Chlamydomonas reinhardtii CHLRE_07g327400v5 – NADH:ubiquinone oxidoreductase 30kDa subunit domain-containing protein

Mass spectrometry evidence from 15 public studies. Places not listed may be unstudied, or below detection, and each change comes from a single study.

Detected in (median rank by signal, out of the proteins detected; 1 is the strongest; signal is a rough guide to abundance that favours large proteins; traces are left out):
* cultured cells: #610 of 2600 (12 studies, middle half 570 to 840)

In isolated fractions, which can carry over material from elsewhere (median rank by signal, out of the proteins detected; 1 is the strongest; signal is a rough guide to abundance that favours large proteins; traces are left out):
* cultured cells, thylakoid membranes: #210 of 1300 (1 study)
* cultured cells, membranes: #260 of 1800 (1 study)
* cultured cells, thylakoids: #460 of 2200 (1 study)